== LARP1B La-related protein 1B, Homo sapiens ==

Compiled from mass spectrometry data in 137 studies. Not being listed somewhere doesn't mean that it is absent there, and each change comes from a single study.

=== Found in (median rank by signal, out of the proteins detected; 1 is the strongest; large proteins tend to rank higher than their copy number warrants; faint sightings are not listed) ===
* testis — #1000 of 5700 (1 study)
* SEM cells — #1400 of 8100 (1 study)
* BE(2)-C cells — #1800 of 7400 (1 study)
* MAST109 cells — #2600 of 8700 (1 study)
* cholangiocytes — #2500 of 7500 (1 study)
* Merkel cell carcinoma xenograft tumor (Homo sapiens with Mus musculus) — #3000 of 11000 (1 study)
* KCNR cells — #2700 of 8700 (1 study)
* Mast97 cells — #2800 of 8700 (1 study)
* sperm — #2400 of 6300 (2 studies, 1400 to 3400)
* NCI-H929 cells — #2800 of 8500 (1 study)
* brain microvascular endothelial cells — #2300 of 4900 (1 study)
* temporal lobe — #2000 of 3800 (1 study)
* MOLT-4 cells — #2600 of 6100 (1 study)
* SH-SY5Y cells — #3100 of 8000 (4 studies, 2400 to 4400)
* pancreas — #2600 of 5500 (2 studies, 2000 to 3200)
* parietal cortex — #2300 of 3700 (1 study)
* endometrium — #2600 of 4000 (1 study)
* JJN-3 cells — #3800 of 8400 (1 study)
* hepatocytes — #3100 of 5100 (1 study)
* 22Rv1 cells — #3600 of 6600 (2 studies, 3100 to 4100)
* THP-1 macrophages (Homo sapiens with Vaccinia virus) — #3800 of 7200 (1 study)
* THP-1 macrophages — #3800 of 7100 (1 study)
* GSC456 glioblastoma stem cells — #3800 of 7000 (1 study)
* foreskin fibroblasts — #3200 of 4800 (1 study)
* KBM-7 cells — #4100 of 7500 (1 study)
* low-grade serous ovarian carcinoma cell lines — #3600 of 5500 (1 study)
* K562 cells — #4100 of 7100 (5 studies, 2100 to 5800)
* RCC4 cells — #3900 of 6300 (1 study)
* MRC-5 cells (Homo sapiens with Simian adenovirus Y25 with Severe acute respiratory syndrome coronavirus 2) — #3800 of 5900 (1 study)
* glioma stem cells — #4100 of 7000 (1 study)
* HEK293 cells — #4400 of 7900 (12 studies, middle half 3300 to 5100)
* intestinal epithelial cell monolayers — #3700 of 5500 (1 study)
* liver spheroids — #3900 of 5900 (1 study)
* MRC-5 cells — #3900 of 5900 (1 study)
* OV81.2 cells — #4300 of 7200 (1 study)
* RC-K8 cells — #4500 of 7800 (1 study)
* HEK293T cells — #4500 of 7700 (6 studies, 1700 to 4700)
* MM.1S cells — #4700 of 8300 (1 study)
* hTERT RPE-1 cells — #4400 of 7100 (1 study)
* PANC-1 cells — #4900 of 8500 (2 studies, 4300 to 5400)
* MCF10A cells — #4800 of 8300 (2 studies, 3200 to 6400)
* SW480 cells — #4900 of 8500 (2 studies, 4400 to 5400)
* HepG2 cells — #4700 of 7800 (3 studies, 3500 to 5500)
* OVCAR-3 cells — #4600 of 7300 (1 study)
* A-498 cells — #4600 of 7400 (1 study)
* leukemic stem/progenitor cells — #4800 of 7800 (1 study)
* mobilized peripheral blood CD34+ cells — #5000 of 8300 (1 study)
* Jurkat cells — #5000 of 8100 (2 studies, 4900 to 5100)
* RKO cells — #4600 of 7000 (1 study)
* induced pluripotent stem cells — #5200 of 8800 (4 studies, 4000 to 6300)
* HCT116 cells — #4800 of 7500 (6 studies, 1200 to 5400)
* HFFF-TERT fibroblasts (Homo sapiens with human cytomegalovirus) — #4800 of 7300 (1 study)
* KM12 cells — #4700 of 6700 (1 study)
* HFFF-TERT fibroblasts (Homo sapiens with Human betaherpesvirus 5) — #5000 of 7800 (1 study)
* OV231 cells — #4900 of 7200 (1 study)
* LNCaP cells — #5000 of 7600 (2 studies, 4200 to 5800)
* MDA-MB-231 cells — #5600 of 9300 (2 studies, 5500 to 5700)
* HT-1080 cells — #5500 of 8900 (1 study)
* pancreatic neuroendocrine neoplasm — #4900 of 7000 (1 study)
* Huh7 cells — #4900 of 7200 (1 study)
* HT-29 cells — #5100 of 7500 (1 study)
* lymphoma cell lines — #5700 of 9100 (1 study)
* SUM159PT cells — #5000 of 7200 (1 study)
* NCI-H660 cells — #5800 of 9500 (1 study)
* kidney tubular epithelial cells — #5800 of 9200 (1 study)
* D283 Med cells — #6000 of 9600 (1 study)
* MEL202 R625G-DEG cells — #5500 of 7900 (1 study)
* LP-1 cells — #5700 of 8100 (1 study)
* PC-3 cells — #6000 of 9000 (1 study)
* head and neck squamous cell carcinoma tumor — #6300 of 9200 (1 study)
* SNU-C5 cells (Homo sapiens with Escherichia coli) — #6400 of 9100 (1 study)
* embryoid bodies — #6500 of 9500 (1 study)
* 1321N1 cells — #7200 of 11000 (1 study)
* LS180 cells — #7300 of 11000 (1 study)
* MDA-MB-468 cells — #7500 of 11000 (1 study)
* SK-MEL-28 cells — #7500 of 11000 (1 study)

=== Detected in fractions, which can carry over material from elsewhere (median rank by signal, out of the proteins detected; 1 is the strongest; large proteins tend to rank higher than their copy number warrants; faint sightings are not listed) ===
* T47D cells, mitochondria — #180 of 2100 (1 study)
* HEK293T cells, microsomes — #980 of 6400 (1 study)
* MCF-12F cells, mitochondria — #570 of 2100 (1 study)

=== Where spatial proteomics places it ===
* high-density nucleosol, including ribosome — HCC827 cells, MCF7 cells, NCI-H322 cells, U251 cells
* nucleus — NCI-H1975 cells, NCI-H2009 cells

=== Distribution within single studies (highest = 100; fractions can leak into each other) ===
* autonomic ganglia cancer cell lines 100, haematopoietic and lymphoid cancer cell lines 96, pleura cancer cell lines 80, kidney cancer cell lines 77, down to central nervous system cancer cell lines 32
* HCC1419 cells 100, CAL-51 cells 66, HCC1143 cells 56, BT-20 cells 53, down to SUM149PT cells 36
* hepatocytes 100, liver sinusoidal endothelial cells 8
* 697 cells 100, MOLT-4 cells 98, LC4-1 cells 88, COG-LL-356h cells 88, down to TALL-104 cells 30
* T47D cells mitochondria 100, MCF-12F cells mitochondria 28, MDA-MB-231 cells mitochondria 14
* fractions of HEK293T cells: microsomes 100, whole 46, REEP5-positive ER membrane vesicles 33
* fractions of HEK293T cells: microsomes 100, whole 41, SEC61b-positive ER membrane vesicles 40

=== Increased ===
* CR-1-31-B (10 nM, 36 h) vs DMSO, in human A375 melanoma cells: 1.6x (n=4)
* EBV infection (2 days) vs uninfected, in primary B cells isolated from human peripheral blood and cultured: 1.7x (n=3)
* EBV infection (4 days) vs uninfected, in primary B cells isolated from human peripheral blood and cultured: 2.3x (n=3)
* EBV infection (7 days) vs uninfected, in primary B cells isolated from human peripheral blood and cultured: 2.8x (n=3)
* EBV infection (14 days) vs uninfected, in primary B cells isolated from human peripheral blood and cultured: 3.1x (n=3)
* EBV infection (28 days) vs uninfected, in primary B cells isolated from human peripheral blood and cultured: 3.7x (n=3)
* auxin-induced UPF1 depletion (12 h) vs DMSO, in human HCT116 cells with auxin-inducible degron-tagged UPF1: 1.5x (n=3)
* auxin-induced UPF1 depletion (15 h) vs DMSO, in human HCT116 cells with auxin-inducible degron-tagged UPF1: 1.6x (n=5)
* auxin-induced UPF1 depletion (18 h) vs DMSO, in human HCT116 cells with auxin-inducible degron-tagged UPF1: 1.7x (n=5)
* auxin-induced UPF1 depletion (24 h) vs DMSO, in human HCT116 cells with auxin-inducible degron-tagged UPF1: 1.8x (n=4)
* E326K GCase overexpression vs empty vector, in human Flp-In T-REx HEK293 cells inducibly expressing V5-FLAG-tagged GCase or empty vector: 1.8x (n=2)
* MG132 vs DMSO in cysteine-free medium, in human HEK293T cells: 1.9x (n=4)
* MLN4924 vs DMSO in cysteine-free medium, in human HEK293T cells: 1.8x (n=4)
* 25 µM mitragynine (24 h) vs DMSO vehicle, in human HT-29 colorectal adenocarcinoma cells: quantified only in 25 µM mitragynine (n=5)
* 50 µM mitragynine (24 h) vs DMSO vehicle, in human HT-29 colorectal adenocarcinoma cells: quantified only in 50 µM mitragynine (n=5)
* iPSC 201B7 vs parental dermal fibroblasts, in human induced pluripotent stem cells 201B7 vs human dermal fibroblasts HDF1388 in culture: 3.1x (n=3)
* day 4 of differentiation vs day 0 iPSCs, in human Ff-I01 iPSCs differentiated into hepatocyte-like cells in 2D culture: 1.9x (n=2)
* day 21 of differentiation vs day 0 iPSCs, in human Ff-I01 iPSCs differentiated into hepatocyte-like cells in 2D culture: 2.1x (n=3)
* chronic BRAF-inhibitor resistant vs parental, both DMSO-treated, in human K029A melanoma cells: 1.5x (n=3)
* differentiation day 3 (72 h) vs proliferating myoblasts (day -1), in immortalized human KM155C25 skeletal muscle satellite cells: 1.3x (n=3)
* differentiation day 4 (96 h) vs proliferating myoblasts (day -1), in immortalized human KM155C25 skeletal muscle satellite cells: 1.3x (n=3)
* stimulation (anti-CD3/CD28, IL-12, IL-18, 18 h) vs IL-2 only, in IL-2 expanded human MAIT cells isolated from blood and cultured: 3.5x (n=4)
* 10 µM TBBPA vs DMSO (8 days), in in vitro differentiated human SGBS adipocytes: 1.6x (n=4)
* 10-fold excess cysteine vs complete medium (24 h), in human SKBR3 cells: 1.9x (n=3)
* 100 mM ethanol for 48 h vs untreated, in human VL-17A cells (HepG2 derivative overexpressing alcohol dehydrogenase and CYP2E1): 2.5x (n=5)

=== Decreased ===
* cortical organoids (IDMA medium) vs undifferentiated iPSCs, in 10-week cortical organoids differentiated from human induced pluripotent stem cells vs human induced pluripotent stem cells (UCLiOO017-A-1 line): quantified only in iPSC (n=3)
* rosiglitazone vs solvent control, in adipocytes differentiated in culture from stromal vascular fraction cells of human subcutaneous adipose tissue: 2x (n=7)
* embryoid bodies vs iPSCs, in embryoid bodies differentiated from human hi12 iPSCs vs human hi12 induced pluripotent stem cells: 1.5x (n=3)
* neoplastic parenchyma vs histologically healthy acinar parenchyma, in microdissected parenchymal regions of pancreas from pancreatic ductal adenocarcinoma patients: 8.3x (n=9)
* gefitinib-resistant HCC827/GR vs parental HCC827, in human HCC827 lung adenocarcinoma cells: 2.1x (n=3)
* chronic heat stress 39 °C for 1 day vs 37 °C, wild type, in human HEK293T cells: 1.7x (n=3)
* chronic heat stress 39 °C for 4 days vs 37 °C, wild type, in human HEK293T cells: 1.9x (n=3)
* chronic heat stress 39 °C for 1 day vs 37 °C, Hsp90α knockout, in human HEK293T cells: 1.8x (n=3)
* chronic heat stress 39 °C for 4 days vs 37 °C, Hsp90α knockout, in human HEK293T cells: 1.9x (n=3)
* chronic heat stress 39 °C for 1 day vs 37 °C, Hsp90β knockout, in human HEK293T cells: 1.6x (n=3)
* 14 days on 2D polystyrene vs day 0, in CD34-positive hematopoietic stem cells from mobilized peripheral blood of healthy donors, expanded in vitro: 1.9x (n=4)
* 14 days on 3D PDMS scaffolds vs day 0, in CD34-positive hematopoietic stem cells from mobilized peripheral blood of healthy donors, expanded in vitro: 2.9x (n=4)
* induced hepatocytes vs iPSCs, both control, in induced hepatocytes differentiated from human iPSCs in culture vs human induced pluripotent stem cells: 1.7x (n=5)
* day 2 vs day 0 of neuronal differentiation, in H9 human embryonic stem cells differentiating into induced neurons by NGN2 induction: 1.3x (n=2)
* day 17 of differentiation vs day 0, in human induced pluripotent stem cells differentiated into keratinocytes in culture: 2.5x (n=5)
* day 7 of neuronal differentiation vs undifferentiated iPSCs, in human KOLF2.1J iPSCs differentiated into neurons in culture: 3.2x (n=5)
* day 21 of neuronal differentiation vs undifferentiated iPSCs, in human KOLF2.1J iPSCs differentiated into neurons in culture: 3.8x (n=5)
* day 28 of neuronal differentiation vs undifferentiated iPSCs, in human KOLF2.1J iPSCs differentiated into neurons in culture: 5.1x (n=5)
* day 15 of differentiation vs day 0, wild type, in human LUHMES cells differentiated towards neurons in culture: 2.2x (n=3)
* JPH203 vs untreated, in human MIA PaCa-2 pancreatic cancer cells: 1.3x (n=3)
* 5 uM brequinar (24 h) vs DMSO, in human PaTu-8988T pancreatic cancer cells: 1.4x (n=3)
* enlarged cells vs contact-inhibited cells, both in palbociclib for 6 days, in human RPE1 cells arrested in G1 with palbociclib: 1.5x (n=3)
* rosiglitazone vs DMSO (8 days), in in vitro differentiated human SGBS adipocytes: 1.8x (n=3)
* 500 nM decitabine vs untreated, in human SKOV3-IP1 ovarian cancer cells: quantified only in control (n=3)
* MZ1-resistant vs parental, in human SUM159 breast cancer cells: quantified only in parental (n=4)
* 2% DMSO vs N2B27 medium without DMSO, in human naive pluripotent stem cells differentiated in 2D culture toward trophectoderm: 1.9x

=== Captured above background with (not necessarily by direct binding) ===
* BirA*-FLAG-HDLBP induced (doxycycline) vs uninduced, both with biotin, in streptavidin pull-downs of biotinylated proteins from human HEK293 Flp-In T-REx cells carrying BirA*-FLAG-HDLBP: quantified only in HDLBP BioID (n=2)
* TurboID-UPF3B wild type vs TurboID control, in proximity-labelled proteins in human Flp-In T-REx 293 UPF3B knockout cells: quantified only in UPF3B wild type (n=3)
* TurboID-RNF10 (24 h) pull-down vs TurboID-eGFP (6 h induction) pull-down, in streptavidin pull-downs of biotinylated proteins from human HEK293 Flp-In cells expressing TurboID-RNF10 vs streptavidin pull-downs of biotinylated proteins from human HEK293 Flp-In cells expressing TurboID-eGFP: 7.4x (n=3)
* anti-DCAF1 pull-down vs IgG pull-down, VPR08 (150)-treated cells, in immunoprecipitates from human JJN3 myeloma cells: quantified only in DCAF1 VPR08 150 (n=3)
* TurboID-TRIM52 pull-down vs TurboID-EGFP pull-down, both with epoxomicin, in streptavidin pull-downs of biotinylated proteins from human RKO cells expressing TurboID-TRIM52 vs streptavidin pull-downs of biotinylated proteins from human RKO cells expressing TurboID-EGFP: 7.6x (n=3)
* MX2-TurboID fusion vs TurboID released from MX2 (T2A control), no interferon, in streptavidin pull-downs of biotinylated proteins from human U87-MG cells expressing doxycycline-induced MX2 constructs with TurboID: 2.6x (n=4)

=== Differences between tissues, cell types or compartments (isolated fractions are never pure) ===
* microsomes vs cell lysate, in human HEK293T cells expressing cleavable epitope-tagged REEP5: 2.1x higher (n=3)
* microsomes vs cell lysate, in human HEK293T cells expressing cleavable epitope-tagged SEC61b: 2.4x higher (n=3)
* liver sinusoidal endothelial cells vs hepatocytes, in Homo sapiens: 9.6x lower (n=3)

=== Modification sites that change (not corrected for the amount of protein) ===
* S340 phosphorylation (Q659C4): DYRK1B-SFB overexpression (doxycycline, 36 h) vs DYRK1B control line, in human RPE1 epithelial cells: 1.7x higher (n=2)
* S340 phosphorylation (Q659C4): DYRK1A(WT)-SFB overexpression vs parental, in human RPE-1 retinal pigment epithelial cells: 1.5x higher (n=4)
* S340 phosphorylation (Q659C4): kinase-dead DYRK1A(K188R)-SFB vs wild-type DYRK1A-SFB overexpression, in human RPE-1 retinal pigment epithelial cells: 1.9x lower (n=4)
* S340 phosphorylation (Q659C4): 2 µM rosiglitazone vs solvent control, in differentiated human SGBS adipocytes at day 12: 2.5x lower (n=4)
* S340 phosphorylation (Q659C4): 8 days vs 0 min of differentiation, in human pluripotent stem cells differentiating into cerebral organoids: 1.5x higher (n=4)
* S340 phosphorylation (Q659C4): MRTX1257 (24 h) vs DMSO, in human SW837 colorectal cancer cells: 1.8x higher (n=4)
* S340 and/or S343 phosphorylation (Q659C4): cisplatin for 24 h vs untreated, V5-CT45 cells, in human OVCAR5 ovarian cancer cells: 2x higher (n=4)
* S343 phosphorylation (Q659C4): 2 µM rosiglitazone vs solvent control, in differentiated human SGBS adipocytes at day 12: 1.7x lower (n=4)
* S343 phosphorylation (Q659C4): differentiated adipocytes (solvent) vs preadipocytes, in differentiated human SGBS adipocytes at day 12 vs human SGBS preadipocytes: 1.6x lower (n=4)
* S363 phosphorylation (Q659C4): DYRK1A(WT)-SFB overexpression vs parental, in human RPE-1 retinal pigment epithelial cells: 1.5x higher (n=4)
* S363 phosphorylation (Q659C4): kinase-dead DYRK1A(K188R)-SFB vs wild-type DYRK1A-SFB overexpression, in human RPE-1 retinal pigment epithelial cells: 1.6x lower (n=4)
* S369 phosphorylation (Q659C4): CRP-XL (10 µg/ml, 5 min) vs resting, in washed blood platelets from healthy adult volunteers: 1.5x lower (n=5)
* S60 phosphorylation (Q659C4): cisplatin for 24 h vs untreated, V5 control cells, in human OVCAR5 ovarian cancer cells: 2.3x higher (n=4)
* S60 phosphorylation (Q659C4): cisplatin for 24 h vs untreated, V5-CT45 cells, in human OVCAR5 ovarian cancer cells: 4x higher (n=4)
* S60 phosphorylation (Q659C4): 4 days vs 0 min of differentiation, in human pluripotent stem cells differentiating into cerebral organoids: 1.6x lower (n=4)
* S60 phosphorylation (Q659C4): 8 days vs 0 min of differentiation, in human pluripotent stem cells differentiating into cerebral organoids: 1.5x lower (n=4)
* S633 phosphorylation (Q659C4): 10% serum (10 min) vs untreated, in human cardiac myocytes (HCM) in culture: 2.8x lower (n=4)
* S633 phosphorylation (Q659C4): 10% serum (10 min) vs untreated, in human DLD-1 cells: 2.5x lower (n=4)
* S673 phosphorylation (Q659C4): 10% serum (10 min) vs untreated, in human ML-1 cells: 4.8x lower (n=4)
* S90 phosphorylation (Q659C4): CT45 siRNA vs control siRNA, untreated, in human 59M ovarian cancer cells: 1.7x lower (n=4)
* S90 phosphorylation (Q659C4): MRTX1257 (72 h) vs DMSO, in human NCI-H358 lung cancer cells: 1.5x lower (n=4)
* S90 phosphorylation (Q659C4): 4 days vs 0 min of differentiation, in human pluripotent stem cells differentiating into cerebral organoids: 1.7x lower (n=4)
* S90 phosphorylation (Q659C4): LB-100 (4 µM, 12 h) vs untreated, in human SW-480 colorectal adenocarcinoma cells: 1.9x higher (n=4)
* T452 phosphorylation (Q659C4): 10% serum (10 min) vs untreated, in human MIA PaCa-2 cells: 11x higher (n=4)
* T454 phosphorylation (Q659C4): kinase-dead DYRK1A(K188R)-SFB vs wild-type DYRK1A-SFB overexpression, in human RPE-1 retinal pigment epithelial cells: 1.3x lower (n=4)
* Y172 phosphotyrosine (Q659C4): BTK L528W vs wild-type BTK, both DMSO-treated, in human TMD8 lymphoma cells expressing BTK: 1.4x higher (n=2)
* Y172 phosphotyrosine (Q659C4): pirtobrutinib vs DMSO in wild-type BTK cells, in human TMD8 lymphoma cells expressing BTK: 1.7x higher (n=2)
* Y172 phosphotyrosine (Q659C4): pirtobrutinib vs DMSO in BTK L528W cells, in human TMD8 lymphoma cells expressing BTK: 1.4x higher (n=3)
* Y457 phosphorylation (Q659C4): 10% serum (10 min) vs untreated, in human ML-1 cells: 32x higher (n=4)